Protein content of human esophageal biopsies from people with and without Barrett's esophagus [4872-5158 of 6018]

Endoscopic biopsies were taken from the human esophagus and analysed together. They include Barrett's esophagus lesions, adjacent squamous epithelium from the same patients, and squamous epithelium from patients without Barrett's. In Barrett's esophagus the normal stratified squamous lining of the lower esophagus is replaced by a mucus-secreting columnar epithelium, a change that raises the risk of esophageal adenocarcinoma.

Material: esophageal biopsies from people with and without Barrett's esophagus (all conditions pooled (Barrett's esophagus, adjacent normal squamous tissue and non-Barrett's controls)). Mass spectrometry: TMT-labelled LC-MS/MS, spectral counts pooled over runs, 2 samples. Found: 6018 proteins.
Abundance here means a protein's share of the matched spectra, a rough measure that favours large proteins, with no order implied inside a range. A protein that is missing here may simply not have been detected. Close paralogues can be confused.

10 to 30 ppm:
AAMP, Angio-associated migratory cell protein [Q13685]
ABCC4, ATP-binding cassette sub-family C member 4 [O15439]
ACBD5, Acyl-CoA-binding domain-containing protein 5 [Q5T8D3]
ADHFE1, Hydroxyacid-oxoacid transhydrogenase, mitochondrial [Q8IWW8]
ADISSP, Adipose-secreted signaling protein [Q9GZN8]
AFAP1, Actin filament-associated protein 1 [Q8N556]
AFF4, AF4/FMR2 family member 4 [Q9UHB7]
AGAP1, Arf-GAP with GTPase, ANK repeat and PH domain-containing protein 1 [Q9UPQ3]
AHDC1, Transcription factor Gibbin [Q5TGY3]
AKT1S1, Proline-rich AKT1 substrate 1 [Q96B36]
AKTIP, AKT-interacting protein [Q9H8T0]
ALDH3B1, Aldehyde dehydrogenase family 3 member B1 [P43353]
ALG11, GDP-Man:Man(3)GlcNAc(2)-PP-Dol alpha-1,2-mannosyltransferase [Q2TAA5]
ALKBH5, RNA demethylase ALKBH5 [Q6P6C2]
ANKRD44, Serine/threonine-protein phosphatase 6 regulatory ankyrin repeat subunit B [Q8N8A2]
ANO1, Anoctamin-1 [Q5XXA6]
AP5Z1, AP-5 complex subunit zeta-1 [O43299]
APBB1IP, Amyloid beta A4 precursor protein-binding family B member 1-interacting protein [Q7Z5R6]
APC, Adenomatous polyposis coli protein [P25054]
APLP2, Amyloid beta precursor like protein 2 [Q06481]
APOL1, Apolipoprotein L1 [O14791]
AQP4, Aquaporin-4 [P55087]
ARK2N, Protein ARK2N [Q96B23]
ARL15, ADP-ribosylation factor-like protein 15 [Q9NXU5]
ARL6IP4, ADP-ribosylation factor-like protein 6-interacting protein 4 [Q66PJ3]
ARMCX3, Armadillo repeat-containing X-linked protein 3 [Q9UH62]
ATP13A4, Probable cation-transporting ATPase 13A4 [Q4VNC1]
ATP5MJ, ATP synthase F(0) complex subunit j, mitochondrial [P56378]
ATP6AP1, V-type proton ATPase subunit S1 [Q15904]
ATP6V0A2, V-type proton ATPase 116 kDa subunit a 2 [Q9Y487]
ATP9B, Probable phospholipid-transporting ATPase IIB [O43861]
ATPAF2, ATP synthase mitochondrial F1 complex assembly factor 2 [Q8N5M1]
BCLAF3, BCLAF1 and THRAP3 family member 3 [A2AJT9]
BRAT1, Integrator complex assembly factor BRAT1 [Q6PJG6]
BSDC1, BSD domain-containing protein 1 [Q9NW68]
BYSL, Bystin [Q13895]
C11orf68, UPF0696 protein C11orf68 [Q9H3H3]
C19orf25, UPF0449 protein C19orf25 [Q9UFG5]
C1D, Nuclear nucleic acid-binding protein C1D [Q13901]
C1orf174, UPF0688 protein C1orf174 [Q8IYL3]
C8orf33, UPF0488 protein C8orf33 [Q9H7E9]
C8orf82, UPF0598 protein C8orf82 [Q6P1X6]
CA5B, Carbonic anhydrase 5B, mitochondrial [Q9Y2D0]
CA8, Carbonic anhydrase-related protein [P35219]
CARD6, Caspase recruitment domain-containing protein 6 [Q9BX69]
CCNDBP1, Cyclin-D1-binding protein 1 [O95273]
CD151, CD151 antigen [P48509]
CDC37L1, Hsp90 co-chaperone Cdc37-like 1 [Q7L3B6]
CDC42BPA, Serine/threonine-protein kinase MRCK alpha [Q5VT25]
CDKN2C, Cyclin-dependent kinase 4 inhibitor C [P42773]
CEACAM1, Cell adhesion molecule CEACAM1 [P13688]
CENPB, Major centromere autoantigen B [P07199]
CEP170, Centrosomal protein of 170 kDa [Q5SW79]
CERS6, Ceramide synthase 6 [Q6ZMG9]
CFP, Properdin [P27918]
CHD9, Chromodomain-helicase-DNA-binding protein 9 [Q3L8U1]
CHLSN, Protein cholesin [Q9BRJ6]
CLDN7, Claudin-7 [O95471]
CLNS1A, Methylosome subunit pICln [P54105]
CMC1, COX assembly mitochondrial protein homolog [Q7Z7K0]
CMTM4, CKLF-like MARVEL transmembrane domain-containing protein 4 [Q8IZR5]
CNOT11, CCR4-NOT transcription complex subunit 11 [Q9UKZ1]
COL28A1, Collagen alpha-1(XXVIII) chain [Q2UY09]
CPN1, Carboxypeptidase N catalytic chain [P15169]
CR2, Complement receptor type 2 [P20023]
CRBN, Protein cereblon [Q96SW2]
CREB1, Cyclic AMP-responsive element-binding protein 1 [P16220]
CST4, Cystatin-S [P01036]
CYBA, Cytochrome b-245 light chain [P13498]
CYP27A1, Sterol 26-hydroxylase, mitochondrial [Q02318]
DAB2IP, Disabled homolog 2-interacting protein [Q5VWQ8]
DCAF6, DDB1- and CUL4-associated factor 6 [Q58WW2]
DCAF8, DDB1- and CUL4-associated factor 8 [Q5TAQ9]
DCUN1D5, DCN1-like protein 5 [Q9BTE7]
DDHD2, Triacylglycerol hydrolase DDHD2 [O94830]
DDX52, Probable ATP-dependent RNA helicase DDX52 [Q9Y2R4]
DENND2D, DENN domain-containing protein 2D [Q9H6A0]
DGCR8, Microprocessor complex subunit DGCR8 [Q8WYQ5]
DHPS, Deoxyhypusine synthase [P49366]
DIMT1, Dimethyladenosine transferase [Q9UNQ2]
DNAJC21, DnaJ homolog subfamily C member 21 [Q5F1R6]
DOCK10, Dedicator of cytokinesis protein 10 [Q96BY6]
DPM3, Dolichol-phosphate mannosyltransferase subunit 3 [Q9P2X0]
DUS2, tRNA-dihydrouridine(20) synthase [NAD(P)+]-like [Q9NX74]
DVL1, Segment polarity protein dishevelled homolog DVL-1 [O14640]
EMC4, ER membrane protein complex subunit 4 [Q5J8M3]
ERAP2, Endoplasmic reticulum aminopeptidase 2 [Q6P179]
ERICH5, Glutamate-rich protein 5 [Q6P6B1]
EXOSC2, Exosome complex component RRP4 [Q13868]
F8A1, 40-kDa huntingtin-associated protein [P23610]
FABP4, Fatty acid-binding protein, adipocyte [P15090]
FAM135A, Protein FAM135A [Q9P2D6]
FAM20B, Glycosaminoglycan xylosylkinase [O75063]
FASTKD2, FAST kinase domain-containing protein 2, mitochondrial [Q9NYY8]
FBXO7, F-box only protein 7 [Q9Y3I1]
FHIP1A, FHF complex subunit HOOK-interacting protein 1A [Q05DH4]
FOXK1, Forkhead box protein K1 [P85037]
FPGT, Fucose-1-phosphate guanylyltransferase [O14772]
GAL3ST4, Galactose-3-O-sulfotransferase 4 [Q96RP7]
GAS2L1, GAS2-like protein 1 [Q99501]
GCLM, Glutamate--cysteine ligase regulatory subunit [P48507]
GDPD1, Lysophospholipase D GDPD1 [Q8N9F7]
GEMIN4, Gem-associated protein 4 [P57678]
GGACT, Gamma-glutamylaminecyclotransferase [Q9BVM4]
GOLM2, Protein GOLM2 [Q6P4E1]
GOLT1B, Vesicle transport protein GOT1B [Q9Y3E0]
GPATCH8, G patch domain-containing protein 8 [Q9UKJ3]
GPR107, Protein GPR107 [Q5VW38]
GRHL3, Grainyhead-like protein 3 homolog [Q8TE85]
GTPBP10, GTP-binding protein 10 [A4D1E9]
GTPBP6, Putative GTP-binding protein 6 [O43824]
HCAR2, Hydroxycarboxylic acid receptor 2 [Q8TDS4]
HMGCR, 3-hydroxy-3-methylglutaryl-coenzyme A reductase [P04035]
HSCB, Iron-sulfur cluster co-chaperone protein HscB [Q8IWL3]
HYCC1, Hyccin [Q9BYI3]
HYI, Putative hydroxypyruvate isomerase [Q5T013]
IFIT5, Interferon-induced protein with tetratricopeptide repeats 5 [Q13325]
IGKV1-6, Immunoglobulin kappa variable 1-6 [A0A0C4DH72]
IGLV1-47, Immunoglobulin lambda variable 1-47 [P01700]
IKBIP, Inhibitor of nuclear factor kappa-B kinase-interacting protein [Q70UQ0]
IMPACT, Protein IMPACT [Q9P2X3]
INPP5K, Inositol polyphosphate 5-phosphatase K [Q9BT40]
INPPL1, Phosphatidylinositol 3,4,5-trisphosphate 5-phosphatase 2 [O15357]
INTS10, Integrator complex subunit 10 [Q9NVR2]
INTS5, Integrator complex subunit 5 [Q6P9B9]
IREB2, Iron-responsive element-binding protein 2 [P48200]
ISG15, Ubiquitin-like protein ISG15 [P05161]
ISG20, Interferon-stimulated gene 20 kDa protein [Q96AZ6]
ITGAL, Integrin alpha-L [P20701]
KANK3, KN motif and ankyrin repeat domain-containing protein 3 [Q6NY19]
KCNQ1, Potassium voltage-gated channel subfamily KQT member 1 [P51787]
KLHDC4, Kelch domain-containing protein 4 [Q8TBB5]
KPRP, Keratinocyte proline-rich protein [Q5T749]
KRT77, Keratin, type II cytoskeletal 1b [Q7Z794]
LCMT1, Leucine carboxyl methyltransferase 1 [Q9UIC8]
LETMD1, LETM1 domain-containing protein 1 [Q6P1Q0]
LONP2, Lon protease homolog 2, peroxisomal [Q86WA8]
LPCAT4, Lysophospholipid acyltransferase LPCAT4 [Q643R3]
LRCH3, DISP complex protein LRCH3 [Q96II8]
LYSMD2, LysM and putative peptidoglycan-binding domain-containing protein 2 [Q8IV50]
MAEA, E3 ubiquitin-protein transferase MAEA [Q7L5Y9]
MAN1B1, Endoplasmic reticulum mannosyl-oligosaccharide 1,2-alpha-mannosidase [Q9UKM7]
MAP3K7, Mitogen-activated protein kinase kinase kinase 7 [O43318]
MAPKAP1, Target of rapamycin complex 2 subunit MAPKAP1 [Q9BPZ7]
MARCHF5, E3 ubiquitin-protein ligase MARCHF5 [Q9NX47]
MARF1, Meiosis regulator and mRNA stability factor 1 [Q9Y4F3]
MBOAT1, Membrane-bound glycerophospholipid O-acyltransferase 1 [Q6ZNC8]
MBOAT2, Membrane-bound glycerophospholipid O-acyltransferase 2 [Q6ZWT7]
MCRIP1, Mapk-regulated corepressor-interacting protein 1 [C9JLW8]
MDC1, Mediator of DNA damage checkpoint protein 1 [Q14676]
MDP1, Magnesium-dependent phosphatase 1 [Q86V88]
MECOM, Histone-lysine N-methyltransferase MECOM [Q03112]
MFSD6, Major facilitator superfamily domain-containing protein 6 [Q6ZSS7]
MGST1, Microsomal glutathione S-transferase 1 [P10620]
Mgu, Uroporphyrinogen-III synthase [P10746]
MICOS10, MICOS complex subunit MIC10 [Q5TGZ0]
MORF4L1, Mortality factor 4-like protein 1 [Q9UBU8]
MRPL23, Large ribosomal subunit protein uL23m [Q16540]
MRPL27, Large ribosomal subunit protein bL27m [Q9P0M9]
MRPL34, Large ribosomal subunit protein bL34m [Q9BQ48]
MRPL52, Large ribosomal subunit protein mL52 [Q86TS9]
MRPL55, Large ribosomal subunit protein mL55 [Q7Z7F7]
MRPS16, Small ribosomal subunit protein bS16m [Q9Y3D3]
MSH3, DNA mismatch repair protein Msh3 [P20585]
MST1R, Macrophage-stimulating protein receptor [Q04912]
MT-ATP6, ATP synthase F(0) complex subunit a [P00846]
MTO1, 5-taurinomethyluridine-[tRNA] synthase subunit MTO1, mitochondrial [Q9Y2Z2]
MTSS1, Protein MTSS 1 [O43312]
MYZAP, Myocardial zonula adherens protein [P0CAP1]
NAA16, N-alpha-acetyltransferase 16, NatA auxiliary subunit [Q6N069]
NCAPD2, Condensin complex subunit 1 [Q15021]
NCOR2, Nuclear receptor corepressor 2 [Q9Y618]
NDE1, Nuclear distribution protein nudE homolog 1 [Q9NXR1]
NDUFA3, NADH dehydrogenase [ubiquinone] 1 alpha subcomplex subunit 3 [O95167]
NEDD4L, E3 ubiquitin-protein ligase NEDD4-like [Q96PU5]
NIP7, 60S ribosome subunit biogenesis protein NIP7 homolog [Q9Y221]
NLE1, Notchless protein homolog 1 [Q9NVX2]
NMNAT3, Nicotinamide/nicotinic acid mononucleotide adenylyltransferase 3 [Q96T66]
NOB1, RNA-binding protein NOB1 [Q9ULX3]
NOS1AP, Carboxyl-terminal PDZ ligand of neuronal nitric oxide synthase protein [O75052]
NOTCH2, Neurogenic locus notch homolog protein 2 [Q04721]
NPRL3, GATOR1 complex protein NPRL3 [Q12980]
NRAS, GTPase NRas [P01111]
OAS1, 2'-5'-oligoadenylate synthase 1 [P00973]
OGFOD1, Prolyl 3-hydroxylase OGFOD1 [Q8N543]
OGFOD3, 2-oxoglutarate and iron-dependent oxygenase domain-containing protein 3 [Q6PK18]
ORC3, Origin recognition complex subunit 3 [Q9UBD5]
P3H1, Prolyl 3-hydroxylase 1 [Q32P28]
PARD6B, Partitioning defective 6 homolog beta [Q9BYG5]
PCOLCE, Procollagen C-endopeptidase enhancer 1 [Q15113]
PHF14, PHD finger protein 14 [O94880]
PHF23, PHD finger protein 23 [Q9BUL5]
PIGK, GPI-anchor transamidase [Q92643]
PIK3R1, Phosphatidylinositol 3-kinase regulatory subunit alpha [P27986]
PLPP6, Polyisoprenoid diphosphate/phosphate phosphohydrolase PLPP6 [Q8IY26]
PLXDC2, Plexin domain-containing protein 2 [Q6UX71]
POLD2, DNA polymerase delta subunit 2 [P49005]
PON2, Serum paraoxonase/arylesterase 2 [Q15165]
PPIC, Peptidyl-prolyl cis-trans isomerase C [P45877]
PPM1L, Protein phosphatase 1L [Q5SGD2]
PPP1R14A, Protein phosphatase 1 regulatory subunit 14A [Q96A00]
PRR15L, Proline-rich protein 15-like protein [Q9BU68]
PRRC2B, Protein PRRC2B [Q5JSZ5]
PRUNE1, Exopolyphosphatase PRUNE1 [Q86TP1]
PSMG4, Proteasome assembly chaperone 4 [Q5JS54]
PTPN18, Tyrosine-protein phosphatase non-receptor type 18 [Q99952]
QRSL1, Glutamyl-tRNA(Gln) amidotransferase subunit A, mitochondrial [Q9H0R6]
RAB38, Ras-related protein Rab-38 [P57729]
RAB43, Ras-related protein Rab-43 [Q86YS6]
RASA1, Ras GTPase-activating protein 1 [P20936]
RCSD1, CapZ-interacting protein [Q6JBY9]
RECK, Reversion-inducing cysteine-rich protein with Kazal motifs [O95980]
RELL1, RELT-like protein 1 [Q8IUW5]
RFC5, Replication factor C subunit 5 [P40937]
RHOD, Rho-related GTP-binding protein RhoD [O00212]
RND3, Rho-related GTP-binding protein RhoE [P61587]
RNF14, E3 ubiquitin-protein ligase RNF14 [Q9UBS8]
RPS6KB2, Ribosomal protein S6 kinase beta-2 [Q9UBS0]
RRM2B, Ribonucleoside-diphosphate reductase subunit M2 B [Q7LG56]
RRP8, Ribosomal RNA-processing protein 8 [O43159]
RXRB, Retinoic acid receptor RXR-beta [P28702]
SDAD1, Protein SDA1 homolog [Q9NVU7]
SEPHS2, Selenide, water dikinase 2 [Q99611]
SERF2, Small EDRK-rich factor 2 [P84101]
SETD7, Histone-lysine N-methyltransferase SETD7 [Q8WTS6]
SH3BP5L, SH3 domain-binding protein 5-like [Q7L8J4]
SH3GL2, Endophilin-A1 [Q99962]
SHC1, SHC-transforming protein 1 [P29353]
SLC1A4, Neutral amino acid transporter A [P43007]
SMARCAL1, SWI/SNF-related matrix-associated actin-dependent regulator of chromatin subfamily A-like protein 1 [Q9NZC9]
SNRPE, Small nuclear ribonucleoprotein E [P62304]
SOWAHB, Ankyrin repeat domain-containing protein SOWAHB [A6NEL2]
SP100, Nuclear autoantigen Sp-100 [P23497]
SPECC1, Cytospin-B [Q5M775]
SPRYD7, SPRY domain-containing protein 7 [Q5W111]
ST3GAL2, CMP-N-acetylneuraminate-beta-galactosamide-alpha-2,3-sialyltransferase 2 [Q16842]
STBD1, Starch-binding domain-containing protein 1 [O95210]
STK39, STE20/SPS1-related proline-alanine-rich protein kinase [Q9UEW8]
TBC1D13, TBC1 domain family member 13 [Q9NVG8]
TCAF1, TRPM8 channel-associated factor 1 [Q9Y4C2]
TCIRG1, V-type proton ATPase 116 kDa subunit a 3 [Q13488]
TDP1, Tyrosyl-DNA phosphodiesterase 1 [Q9NUW8]
TEPSIN, AP-4 complex accessory subunit Tepsin [Q96N21]
TFCP2, Alpha-globin transcription factor CP2 [Q12800]
TIA1, Cytotoxic granule associated RNA binding protein TIA1 [P31483]
TIMM23, Mitochondrial import inner membrane translocase subunit Tim23 [O14925]
TMBIM6, Bax inhibitor 1 [P55061]
TMEM106B, Transmembrane protein 106B [Q9NUM4]
TMEM30A, Cell cycle control protein 50A [Q9NV96]
TMEM87B, Transmembrane protein 87B [Q96K49]
TMX4, Thioredoxin-related transmembrane protein 4 [Q9H1E5]
TOP3B, DNA topoisomerase 3-beta-1 [O95985]
TPRG1L, Tumor protein p63-regulated gene 1-like protein [Q5T0D9]
TRIM33, E3 ubiquitin-protein ligase TRIM33 [Q9UPN9]
TSPAN6, Tetraspanin-6 [O43657]
TSR2, Pre-rRNA-processing protein TSR2 homolog [Q969E8]
TTC19, Tetratricopeptide repeat protein 19, mitochondrial [Q6DKK2]
TUBB4A, Tubulin beta-4A chain [P04350]
TYSND1, Peroxisomal leader peptide-processing protease [Q2T9J0]
UBR3, E3 ubiquitin-protein ligase UBR3 [Q6ZT12]
UHRF1, E3 ubiquitin-protein ligase UHRF1 [Q96T88]
ULK3, Serine/threonine-protein kinase ULK3 [Q6PHR2]
UNC119B, Protein unc-119 homolog B [A6NIH7]
USP19, Ubiquitin carboxyl-terminal hydrolase 19 [O94966]
USP40, Ubiquitin carboxyl-terminal hydrolase 40 [Q9NVE5]
UVRAG, UV radiation resistance-associated gene protein [Q9P2Y5]
VAMP7, Vesicle-associated membrane protein 7 [P51809]
VMA21, Vacuolar ATPase assembly integral membrane protein VMA21 [Q3ZAQ7]
VPS26C, Vacuolar protein sorting-associated protein 26C [O14972]
WDR4, tRNA (guanine-N(7)-)-methyltransferase non-catalytic subunit WDR4 [P57081]
WDR46, WD repeat-containing protein 46 [O15213]
WDR7, WD repeat-containing protein 7 [Q9Y4E6]
WDR74, WD repeat-containing protein 74 [Q6RFH5]
WFS1, Wolframin [O76024]
XPC, DNA repair protein complementing XP-C cells [Q01831]
XXYLT1, Xyloside xylosyltransferase 1 [Q8NBI6]
XYLT1, Xylosyltransferase 1 [Q86Y38]
YPEL5, Protein yippee-like 5 [P62699]
ZBTB8OS, Protein archease [Q8IWT0]
ZFAND6, AN1-type zinc finger protein 6 [Q6FIF0]
ZFP36, mRNA decay activator protein ZFP36 [P26651]
ZFP91, E3 ubiquitin-protein ligase ZFP91 [Q96JP5]
ZFYVE1, Zinc finger FYVE domain-containing protein 1 [Q9HBF4]
ZFYVE21, Zinc finger FYVE domain-containing protein 21 [Q9BQ24]
ZNF318, Zinc finger protein 318 [Q5VUA4]
ZNF622, Cytoplasmic 60S subunit biogenesis factor ZNF622 [Q969S3]
ZNF750, Zinc finger protein 750 [Q32MQ0]